## Lipids of human visceral adipose tissue from colorectal cancer patients

Visceral (intra-abdominal) fat was taken from patients with colorectal cancer during surgery, and its lipids were profiled by reversed-phase liquid chromatography with quadrupole time-of-flight mass spectrometry in positive ion mode. Visceral fat surrounds the abdominal organs and drains into the portal vein. It is generally considered more metabolically and inflammatorily active than fat under the skin.

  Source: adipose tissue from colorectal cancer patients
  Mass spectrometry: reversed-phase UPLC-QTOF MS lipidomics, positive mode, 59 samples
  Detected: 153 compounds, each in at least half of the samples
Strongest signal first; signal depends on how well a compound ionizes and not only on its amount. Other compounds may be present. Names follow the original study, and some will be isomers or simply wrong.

1. TG 50:2
2. TG 54:2
3. TG 48:1
4. TG 52:1
5. TG 52:4
6. TG 50:3
7. TG 48:2
8. TG 56:3
9. TG 50:1
10. TG 46:1
11. TG 48:0
12. TG 46:0
13. TG 54:5
14. TG 51:2
15. TG 50:0
16. TG 54:1
17. TG 56:6
18. TG 53:2
19. TG 49:1
20. TG 53:3
21. TG 48:3
22. TG 56:2
23. TG 46:2
24. TG 56:5
25. TG 51:1
26. TG 50:4
27. TG 52:5
28. TG 51:3
29. TG 54:6
30. TG 49:2
31. TG 44:1
32. TG 56:7
33. TG 58:7
34. TG 53:4
35. TG 58:6
36. TG 55:3
37. TG 58:2
38. TG 56:8
39. TG 56:1
40. TG 58:3
41. TG 52:0
42. TG 58:4
43. TG 60:2
44. TG 42:0
45. TG 58:1
46. TG 49:0
47. TG 44:2
48. TG 53:1
49. TG 58:8
50. TG 55:2
51. TG 58:9
52. TG 55:4
53. TG 42:1
54. TG 46:3
55. TG 60:3
56. TG 54:7
57. TG 49:3
58. TG 51:4
59. TG 62:2
60. PC 34:1
61. TG 50:5
62. PC 34:2
63. TG 52:6
64. TG 62:3
65. TG 51:0
66. SM 18:1;O2/16:0
67. TG 60:4
68. TG 55:1
69. TG 57:2
70. TG 57:3
71. PC 36:2
72. DG 34:1
73. PC 36:4
74. DG 36:2
75. PC 16:0_16:0
76. PC 38:6
77. PC 36:1
78. PC 36:3
79. PC 38:4
80. DG 36:3
81. PC P-34:2 or PC O-34:3
82. PC 30:0
83. PC P-36:4 or PC O-36:5
84. SM 18:1;O2/24:1
85. SM 40:1;O2
86. Cholesterol
87. PE P-36:4 or PE O-36:5
88. PC 38:5
89. DG 34:2
90. PC O-34:2
91. Choline
92. SM 16:1;O2/20:0
93. PE P-38:4 or PE O-38:5
94. SM 38:1;O2
95. PC O-16:0/20:3
96. Cer 42:2;O2
97. SM 16:1;O2/20:1
98. PE P-38:5
99. PC 38:3
100. SM 18:1;O2/16:1
101. SM 18:2;O2/24:1
102. SM 41:1;O2
103. PC P-34:1 or PC O-34:2
104. PC 34:0
105. SM 40:2;O2
106. LPC 16:0
107. Cer 40:1;O2
108. SM 18:1;O2/14:0
109. PC O-32:1
110. PE P-34:2
111. SM 34:0;O2
112. PC O-38:5
113. PE 18:0_18:1
114. PC 33:1
115. PC 36:5
116. PC 34:3
117. PE O-38:5
118. PE P-34:1
119. PC 32:0
120. PE 36:1
121. LacCer 18:1;O2/16:0
122. PC 40:6
123. SM 33:1;O2
124. PC 32:2
125. PC 35:2
126. PE P-36:1
127. PC O-32:0
128. PC 31:0
129. LPC 18:0
130. PC 35:1
131. PC 40:5
132. SM 18:2;O2/23:0
133. DG 38:4
134. PC 33:2
135. DG 38:5
136. PC 38:2
137. DG 32:0
138. PC 30:1
139. PC P-36:3
140. PE O-40:6 or PE P-40:5
141. LPC 18:1
142. PC 37:4
143. PE P-38:3
144. DG 30:0
145. PC 40:4
146. CAR 18:1
147. PE P-40:4
148. CAR 16:0
149. LPC 18:2
150. PC 40:8
151. PC 34:4
152. LPE 18:0
153. LPC 20:4

Phosphatidylcholines, sphingomyelins, plasmalogens and diacylglycerols appear further down. Lipid classes ionise differently, so comparisons are most meaningful within a class.